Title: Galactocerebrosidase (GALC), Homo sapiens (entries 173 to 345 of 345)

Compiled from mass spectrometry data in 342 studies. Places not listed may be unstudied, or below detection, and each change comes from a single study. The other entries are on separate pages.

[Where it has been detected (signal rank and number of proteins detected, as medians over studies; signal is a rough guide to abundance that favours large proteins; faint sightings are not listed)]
* hepatic stellate cells; no. 4100 of 6400 (1 study)
* MV4-11 cells; no. 4300 of 7000 (4 studies, 3900 to 5200)
* SK-MEL-2 cells; no. 4700 of 8000 (1 study)
* MM6 cells; no. 4000 of 5900 (1 study)
* dermal microvascular endothelial cells; no. 4200 of 6500 (1 study)
* valve interstitial cells; no. 4600 of 7600 (1 study)
* OCI-AML5 cells; no. 4000 of 5900 (1 study)
* A549-ACE2 cells (Homo sapiens with Severe acute respiratory syndrome coronavirus 2); no. 4200 of 6300 (1 study)
* induced pluripotent stem cells; no. 4700 of 8000 (5 studies, 3500 to 5900)
* cardiac endothelial cells; no. 4900 of 8400 (1 study)
* KYSE-270 cells; no. 4900 of 8300 (1 study)
* SU.86.86 cells; no. 4800 of 7900 (1 study)
* synovial fibroblasts; no. 4200 of 6000 (1 study)
* NCI-H929 cells; no. 5000 of 8500 (1 study)
* leukemic stem/progenitor cells; no. 4800 of 7800 (1 study)
* germinal vesicle oocytes; no. 4200 of 6000 (1 study)
* THP-1 cells; no. 4300 of 6100 (4 studies, 2700 to 4400)
* HEK293 cells; no. 5300 of 9500 (2 studies, 4000 to 6600)
* BT-20 cells; no. 5000 of 8100 (1 study)
* EBC-1 cells; no. 4700 of 7100 (1 study)
* BT-474 cells; no. 4700 of 7300 (2 studies, 2800 to 6600)
* BE(2)-C cells; no. 4800 of 7400 (1 study)
* skin tumor; no. 4500 of 6500 (1 study)
* osteoblasts; no. 4800 of 7100 (1 study)
* giant cell tumor of bone cells; no. 4800 of 7000 (1 study)
* bone marrow mesenchymal stem cells; no. 4800 of 7100 (1 study)
* embryoid bodies; no. 5700 of 9500 (1 study)
* PANC-1 cells; no. 5600 of 8600 (1 study)
* DLD-1 cells; no. 5900 of 9300 (2 studies)
* IMR-90 cells; no. 5600 of 8500 (1 study)
* liver endothelial cells; no. 5600 of 8400 (1 study)
* ovarian tumor; no. 5800 of 8900 (1 study)
* lung endothelial cells; no. 5700 of 8500 (1 study)
* kidney endothelial cells; no. 5800 of 8500 (1 study)
* SEM cells; no. 5700 of 8100 (1 study)
* foreskin fibroblasts; no. 6000 of 8800 (1 study)
* Merkel cell carcinoma xenograft tumor (Homo sapiens with Mus musculus); no. 6600 of 11000 (1 study)
* head and neck squamous cell carcinoma tumor; no. 6300 of 9200 (1 study)

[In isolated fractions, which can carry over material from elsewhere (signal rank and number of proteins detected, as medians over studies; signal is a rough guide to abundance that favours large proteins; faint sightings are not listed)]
* K562 cells, lysosomes; no. 190 of 3700 (1 study)
* A549 cells, late endosomes (Homo sapiens with Influenza A virus); no. 340 of 7200 (1 study)
* cerebrospinal fluid, extracellular vesicles; no. 280 of 1300 (1 study)
* MDA-MB-231 cells, culture medium; no. 460 of 2700 (1 study)
* MIA PaCa-2 cells, culture medium; no. 320 of 1100 (1 study)
* K562 cells, lysosomal insoluble fraction; no. 590 of 3600 (1 study)
* NB-EBC1 cells, plasma membrane; no. 790 of 5000 (1 study)
* urine, extracellular vesicles; no. 620 of 2300 (2 studies, 430 to 810)
* spinal cord, synaptoneurosomes; no. 1200 of 5500 (1 study)
* A549 cells, early endosomes (Homo sapiens with Influenza A virus); no. 1400 of 7400 (1 study)
* IMR-5 cells, plasma membrane; no. 1200 of 4500 (1 study)
* brain white matter, myelin; no. 1300 of 4600 (1 study)
* engineered vascular tissue, ECM-enriched extract (guanidine); no. 2200 of 7800 (1 study)
* engineered vascular tissue, soluble extract; no. 2400 of 8100 (1 study)

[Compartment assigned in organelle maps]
* lysosome; U2OS cells, HFFF2 cells, liver, HEK293 cells, SGBS preadipocytes, iNeurons, A549 cells

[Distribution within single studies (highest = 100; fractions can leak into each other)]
* MCF7 cells 100, LCC2 cells 59, HCC1937 cells 56, HCC1569 cells 52, down to SK-BR-3 cells 27
* MCF7 cells 100, BT-20 cells 63, MDA-MB-157 cells 52, HCC1143 cells 45, down to HCC1419 cells 28
* MDA-MB-231 cells 100, HCC1599 cells 72, MDA-MB-453 cells 70, HCC1937 cells 52, down to BT-549 cells 15
* SET-2 cells 100, MM1 cells 61, OCI-AML2 cells 40, MV4-11 cells 34, down to OCI-AML3 cells 12
* TALL-104 cells 100, Kasumi-10 cells 97, PEER cells 67, ALL-PO cells 48, down to MOLT-4 cells 4
* TT cells 100, KYSE-270 cells 33, SU.86.86 cells 30, COR-L24 cells 7
* SK-N-AS cells 100, HEK293T cells 40
* U2OS cells 100, RPE1 cells 26, HEK293T cells 19, HCT116 cells 3
* SNU-182 cells 100, Huh7 cells 20, HLF cells 9, Hep3B cells 6, down to SNU-387 cells 4
* MCF7 cells 100, NCI-H1975 cells 22, SK-MEL-2 cells 17, K562 cells 15, down to LPS141 cells 5
* AsPC-1 cells 100, PANC-1 cells 12, HPAC cells 7, MIA PaCa-2 cells 2, down to SW1990 cells 1
* SNU-182 cells 100, Huh7 cells 20, HLF cells 9, Hep3B cells 6, down to SNU-387 cells 3

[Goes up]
* adrenocortical tumour vs normal adrenal tissue — adrenal gland tissue from children — 1.7x (n=32)
* osteogenic induction for 14 days vs growth medium (day 0), mock control cells — human ASC/TERT1 adipose-derived mesenchymal stem cells carrying an empty vector — 1.5x (n=3)
* hESC-macrophage engraftment vs no macrophages, day 3 — engineered cardiac microtissues from human embryonic stem cell-derived cardiomyocytes and fibroblasts — 1.9x (n=7)
* hESC-macrophage engraftment vs no macrophages, day 14 — engineered cardiac microtissues from human embryonic stem cell-derived cardiomyocytes and fibroblasts — 1.7x (n=9)
* day 25 vs day 0 of differentiation — human cerebral organoids derived from stem cells — 1.5x (n=4)
* day 43 vs day 0 of differentiation — human cerebral organoids derived from stem cells — 1.5x (n=4)
* day 70 vs day 0 of differentiation — human cerebral organoids derived from stem cells — 1.6x (n=4)
* day 120 vs day 0 of differentiation — human cerebral organoids derived from stem cells — 1.9x (n=4)
* cortical organoids (IDMA medium) vs undifferentiated iPSCs — 10-week cortical organoids differentiated from human induced pluripotent stem cells vs human induced pluripotent stem cells (UCLiOO017-A-1 line) — 98x (n=3)
* cortical organoids (BrainPhys medium) vs undifferentiated iPSCs — 10-week cortical organoids differentiated from human induced pluripotent stem cells vs human induced pluripotent stem cells (UCLiOO017-A-1 line) — 59x (n=3)
* 14 days of differentiation (PBS) vs undifferentiated — human neural stem cells differentiated in culture for 14 days vs human neural stem cells in culture — 2.1x (n=3)
* 30 days of differentiation vs undifferentiated stem cells — human neocortex-derived neuroepithelial stem cell cultures — 23x (n=3)
* 60 days of differentiation vs undifferentiated stem cells — human neocortex-derived neuroepithelial stem cell cultures — 74x (n=3)
* 90 days of differentiation vs undifferentiated stem cells — human neocortex-derived neuroepithelial stem cell cultures — 82x (n=3)
* 120 days of differentiation vs undifferentiated stem cells — human neocortex-derived neuroepithelial stem cell cultures — 20x (n=2)
* embryoid body differentiation vs undifferentiated stem cells — embryoid bodies differentiated from human H9 embryonic stem cells vs human H9 embryonic stem cells — 2.3x (n=3)
* embryoid body differentiation vs undifferentiated stem cells — embryoid bodies differentiated from human HS980 embryonic stem cells vs human HS980 embryonic stem cells — 1.6x (n=3)
* gefitinib-resistant HCC827/GR vs parental HCC827 — human HCC827 lung adenocarcinoma cells — 1.8x (n=3)
* SDHA knockout vs control — human HEK293 cells — 3.5x (n=3)
* hypoxia (1% O2, 1 week) vs normoxia (21% O2) — human HEK293 wild-type cells — 1.6x (n=3)
* chronic heat stress 39 °C for 4 days vs 37 °C, wild type — human HEK293T cells — 1.6x (n=3)
* 14 days on 2D polystyrene vs day 0 — CD34-positive hematopoietic stem cells from mobilized peripheral blood of healthy donors, expanded in vitro — 3.2x (n=4)
* 14 days on 3D PDMS scaffolds vs day 0 — CD34-positive hematopoietic stem cells from mobilized peripheral blood of healthy donors, expanded in vitro — 3.8x (n=4)
* HNF4A DNA-binding domain deletion vs wild type, at day 9 — hepatic progenitor cells (day 9 of differentiation) derived from human embryonic stem cells — quantified only in Day 9 DBD mutant (n=4)
* replicative senescent vs proliferative — NP-40-soluble fraction of human IMR90 lung fibroblasts — 1.6x (n=4)
* replicative senescent vs proliferative, both ATP-supplemented — NP-40-soluble fraction of human IMR90 lung fibroblasts — 1.6x (n=4)
* replicative senescent vs proliferative — total lysate of human IMR90 lung fibroblasts — 1.6x (n=4)
* serum starvation (0.01% FBS, 1 day) vs complete medium — proliferative early-passage human IMR90 lung fibroblasts — 1.5x (n=3)
* induced hepatocytes vs iPSCs, both control — induced hepatocytes differentiated from human iPSCs in culture vs human induced pluripotent stem cells — 5.4x (n=5)
* Ngn2-induced neurons (18 days) vs hiPSCs — human hiPSC-derived Ngn2-induced neurons vs human hiPSCs — 12x (n=2)
* day 2 vs day 0 of neuronal differentiation — H9 human embryonic stem cells differentiating into induced neurons by NGN2 induction — 1.6x (n=2)
* day 4 vs day 0 of neuronal differentiation — H9 human embryonic stem cells differentiating into induced neurons by NGN2 induction — 2.8x (n=2)
* day 6 vs day 0 of neuronal differentiation — H9 human embryonic stem cells differentiating into induced neurons by NGN2 induction — 3.7x (n=2)
* day 8 vs day 0 of neuronal differentiation — H9 human embryonic stem cells differentiating into induced neurons by NGN2 induction — 2.9x (n=2); this study has 2 more such comparisons
* day 15 vs day 9 of differentiation — human iPSC-derived NGN2-induced glial-free excitatory neurons (igNeurons) differentiated from iPSCs — 1.8x (n=3)
* day 7 of neuronal induction vs undifferentiated iPSCs — human iPSC-derived cells carrying doxycycline-inducible NGN2, cultured feeder-free — 3.6x (n=3)
* day 14 of neuronal induction vs undifferentiated iPSCs — human iPSC-derived cells carrying doxycycline-inducible NGN2, cultured feeder-free — 5.1x (n=3)
* day 17 of differentiation vs day 0 — human induced pluripotent stem cells differentiated into keratinocytes in culture — 2.7x (n=5)
* day 3 of neuronal differentiation vs undifferentiated iPSCs — human KOLF2.1J iPSCs differentiated into neurons in culture — 1.7x (n=5)
* day 7 of neuronal differentiation vs undifferentiated iPSCs — human KOLF2.1J iPSCs differentiated into neurons in culture — 1.9x (n=5)
* day 10 of neuronal differentiation vs undifferentiated iPSCs — human KOLF2.1J iPSCs differentiated into neurons in culture — 1.9x (n=5)
* day 14 of neuronal differentiation vs undifferentiated iPSCs — human KOLF2.1J iPSCs differentiated into neurons in culture — 2x (n=5); this study has 2 more such comparisons
* day 7 of differentiation vs day 0 iPSCs — human Ff-I01 iPSCs differentiated into hepatocyte-like cells in 2D culture — 1.4x (n=3)
* day 9 of differentiation vs day 0 iPSCs — human Ff-I01 iPSCs differentiated into hepatocyte-like cells in 2D culture — 3.1x (n=3)
* day 11 of differentiation vs day 0 iPSCs — human Ff-I01 iPSCs differentiated into hepatocyte-like cells in 2D culture — 4.4x (n=3)
* day 13 of differentiation vs day 0 iPSCs — human Ff-I01 iPSCs differentiated into hepatocyte-like cells in 2D culture — 4.9x (n=3); this study has 2 more such comparisons
* apical-out suspension culture vs Matrigel culture, both in differentiation medium for 6 days — human jejunal enteroids derived from adult stem cells — 2.4x (n=4)
* MYLIP knockdown vs non-targeting control — lysosomes isolated by Lyso-IP from human K562 CRISPRi cells (total lysosomal extract) — 1.6x (n=3)
* imatinib vs untreated in K562 — human K562 chronic myeloid leukemia cells and their imatinib-resistant derivative ImR — 1.3x (n=4)
* STARD7 shRNA knockdown vs control shRNA — human MCF7 breast cancer cells — 2.1x (n=3)
* palbociclib (7 days) vs DMSO, in serum-containing medium — human MDA-MB-231 breast cancer cells — 1.8x (n=2)
* palbociclib (7 days) vs DMSO, serum-free medium for the last 24 h — human MDA-MB-231 breast cancer cells — 2x (n=3)
* IFN-γ (48 h) vs no IFN-γ, both with PTP4A1 siRNA — human NCI-H1944 lung adenocarcinoma cells — 1.4x (n=3)
* doxycycline-induced CDS2 knockout vs DMSO vehicle — human OMM2.5 uveal melanoma cells expressing Cas9 with a doxycycline-inducible CDS2 sgRNA — 1.3x (n=3)
* RMC-7977 (168 h) vs DMSO — human PANC-1 pancreatic cancer cells — 1.6x (n=3)
* 5 uM brequinar (24 h) vs DMSO — human PaTu-8988T pancreatic cancer cells — 1.4x (n=3)
* day 3 vs day 0 of neuronal induction, 2D culture — human ReNcell neural stem cells differentiated into neurons — 2.4x (n=2)
* day 8 vs day 0 of neuronal induction, 2D culture — human ReNcell neural stem cells differentiated into neurons — 3.4x (n=2)
* day 18 vs day 0 of neuronal induction, 2D culture — human ReNcell neural stem cells differentiated into neurons — 4x (n=2)
* day 3 vs day 0 of neuronal induction, 3D culture — human ReNcell neural stem cells differentiated into neurons — 2.5x (n=2); this study has 2 more such comparisons
* retinoic acid (7 days) vs vehicle — human SH-SY5Y neuroblastoma cells — quantified only in RA 7 d (n=3)
* heterozygous USP7 knockout vs wild type, undifferentiated — human SH-SY5Y neuroblastoma cells — 1.6x (n=3)
* differentiated vs undifferentiated, wild type — human SH-SY5Y neuroblastoma cells — 2x (n=3)
* retinoic acid in 10% FBS for 6 days vs undifferentiated — human SH-SY5Y neuroblastoma cells — 2.6x (n=3)
* retinoic acid then retinoic acid plus TPA in 10% FBS for 6 days vs undifferentiated — human SH-SY5Y neuroblastoma cells — 2.2x (n=3)
* retinoic acid in 3% FBS for 6 days vs undifferentiated — human SH-SY5Y neuroblastoma cells — 1.8x (n=3)
* retinoic acid then retinoic acid plus TPA in 3% FBS for 6 days vs undifferentiated — human SH-SY5Y neuroblastoma cells — 2x (n=3)
* differentiation for 10 days vs undifferentiated, wild type — human SH-SY5Y neuroblastoma cells — 3.2x (n=3)
* 3D culture vs 2D culture — human SK-HEP-1 hepatocellular carcinoma cells — 2x (n=4)
* abrocitinib 4 weeks vs before treatment, lesional skin — skin tape strips from adults with moderate-to-severe atopic dermatitis, abrocitinib arm — 2.7x (n=11)
* CDS2 knockout vs control sgRNA — human SK-MEL-2 melanoma cells — quantified only in SK-MEL-2 sgCDS2 (n=4)
* PMA-differentiated M0 macrophages vs undifferentiated THP-1 monocytes — PMA-differentiated human THP-1 macrophages vs human THP-1 cells — 3.3x (n=3)
* 2% DMSO vs N2B27 medium without DMSO — human naive pluripotent stem cells differentiated in 2D culture toward trophectoderm — 1.6x
* TBXT-inhibiting DARPin D4 vs control DARPin E3_5, both with non-targeting sgRNA — human UM-Chor1 chordoma cells expressing Cas9 — 1.6x (n=3)
* aging vs control — human WI-38 fibroblast cells — 3x

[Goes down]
* SARS-CoV-2 infection vs mock — primary human brain astrocytes cultured from healthy cortical tissue — 1.7x (n=3)
* HIV-1 and SARS-CoV-2 co-infection vs mock — primary human brain astrocytes cultured from healthy cortical tissue — 2x (n=3)
* ancestral SARS-CoV-2 (7 days) vs UV-inactivated ancestral virus — human Calu-3 lung adenocarcinoma cells — 1.3x (n=3)
* ancestral SARS-CoV-2 (7 days) vs not infected — human Calu-3 lung adenocarcinoma cells — 1.3x (n=3)
* alpha variant SARS-CoV-2 (7 days) vs not infected — human Calu-3 lung adenocarcinoma cells — 1.6x (n=3)
* late basophilic stage vs proerythroblast/early basophilic stage — FACS-sorted erythroid cells from in vitro differentiation of human CD34+ hematopoietic stem and progenitor cells — 1.9x (n=4)
* STIL vs FOXJ1-negative epithelium — laser-microdissected epithelial cells from human fallopian tube lesions and high-grade serous carcinoma — 1.7x (n=8)
* invasive carcinoma vs FOXJ1-negative epithelium — laser-microdissected epithelial cells from human fallopian tube lesions and high-grade serous carcinoma — 1.9x (n=6)
* COX6B1 knockout vs wild type — human HEK293 cells — quantified only in Wild type (n=3)
* MLN4924 (2 µM, 24 h) vs DMSO — human HEK293T cells — 1.5x (n=3)
* passage 0 vs day 17 of differentiation — human induced pluripotent stem cells differentiated into keratinocytes in culture — 2.1x (n=5)
* CDS2 knockout vs control sgRNA — human K562 leukemia cells — 1.7x (n=4)
* ATP6V1E1 knockdown vs non-targeting control — lysosomes isolated by Lyso-IP from human K562 CRISPRi cells (total lysosomal extract) — 3.7x (n=3)
* hepatocellular carcinoma vs intrahepatic cholangiocarcinoma on normal liver — fresh-frozen tumour tissue from patients with liver or bile duct cancers — 6.4x (n=6)
* stimulation (anti-CD3/CD28, IL-12, IL-18, 18 h) vs IL-2 only — IL-2 expanded human MAIT cells isolated from blood and cultured — 1.5x (n=4)
* tamoxifen-resistant (TAMR) vs parental, both serum-starved and unstimulated — human MCF7 breast cancer cells — 2.3x (n=3)
* tamoxifen-resistant (TAMR) cells with 4-hydroxytamoxifen vs parental cells in normal medium — human MCF7 breast cancer cells — 2.1x (n=3)
* CAF-induced MDSC vs immature dendritic cells — monocyte-derived myeloid cells from healthy human blood donors — 2.1x (n=3)
* JNJ-64619178 plus indisulam (96 h) vs DMSO — human PSN1 pancreatic cancer cells — 1.7x (n=8)
* 48 h after enzymatic dissociation vs undissociated monolayer — human induced pluripotent stem cell-derived retinal pigment epithelium monolayers — 1.5x (n=3)
* reconditioning with whole blood vs decellularized — tissue-engineered human veins — 1.3x (n=15)

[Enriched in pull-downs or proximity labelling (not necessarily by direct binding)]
* 3xFLAG-AMBRA1 pull-down vs 3xFLAG alone — anti-FLAG pull-downs from human CHLA-06 atypical teratoid rhabdoid tumor cells — 3.7x (n=5)
* x-alk-TA probe with UV vs without UV — neutravidin pull-downs of clicked probe-labeled proteins from human epithelial cancer cells — quantified only in x-alk-TA UV (n=4)
* TMEM192-3xHA vs TMEM192-2xFLAG IP, in parental cells — lysosome immunoprecipitations from human 293T cells expressing tagged TMEM192 — quantified only in PAR HA LysoIP (n=4)
* GFP-PRICKLE1 pull-down vs GFP alone — anti-GFP pull-downs from human MDA-MB-231 breast cancer cells stably expressing GFP or GFP-PRICKLE1 — quantified only in GFP-PRICKLE1 (n=2)
* 3D spheres enriched for cancer stem cells vs adherent 2D culture — primary high-grade serous ovarian cancer cells derived from patient ascites and cultured ex vivo — 2.9x (n=10)

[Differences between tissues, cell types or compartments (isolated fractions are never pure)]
* late vs early endosomes, infected without amphotericin B — Homo sapiens A549 cells — 6.4x higher (n=3)
* extracellular vesicles vs input CSF — Homo sapiens cerebrospinal fluid — 110x higher (n=2, technical repeats)
* FOXJ1-positive vs FOXJ1-negative epithelium — laser-microdissected epithelial cells from human fallopian tube lesions and high-grade serous carcinoma — 1.6x higher (n=25)
* neurites vs somata, wild-type ZNF804A — Homo sapiens iPSC-derived cortical neurons — 1.7x lower (n=5)
* CD44-negative GLAST-negative oligodendrocyte-like cells vs CD44-positive GLAST-positive astrocyte-like cells — sorted cells of the IDH1-mutant astrocytoma-derived line LGG275 after growth factor withdrawal — 1.6x lower (n=3)
* MoVes vs small EVs — extracellular vesicles from human MDA-MB-231 breast cancer cells — 1.8x higher (n=3)
* hSYN1::dTomato+ neurons vs SOX2::EGFP+ progenitors at day 120 — Homo sapiens — 1.5x higher (n=3)